Neurospora crassa Protein kinase (stk-30)

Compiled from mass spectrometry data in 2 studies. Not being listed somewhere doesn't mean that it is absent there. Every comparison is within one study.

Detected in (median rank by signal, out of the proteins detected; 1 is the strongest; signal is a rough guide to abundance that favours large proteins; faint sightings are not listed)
* conidia: rank 1500 of 3600 (1 study)
* mycelium: rank 2200 of 3600 (1 study)
* cultured cells: rank 2200 of 3600 (1 study)